# Streptococcus pyogenes pfl, Formate acetyltransferase

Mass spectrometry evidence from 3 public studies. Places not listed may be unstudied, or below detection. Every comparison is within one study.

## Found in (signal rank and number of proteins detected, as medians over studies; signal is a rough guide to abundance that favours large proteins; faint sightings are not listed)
* cultured cells — #140 of 1200 (2 studies, 120 to 160)

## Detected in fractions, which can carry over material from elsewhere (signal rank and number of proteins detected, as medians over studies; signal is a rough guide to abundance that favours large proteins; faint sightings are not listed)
* cultured cells, extracellular vesicles — #65 of 650 (1 study)

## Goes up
* clpX deletion vs wild type [Streptococcus pyogenes MGAS10870 (emm3) cultures grown in THY broth to exponential phase]: 1.8× (n=3)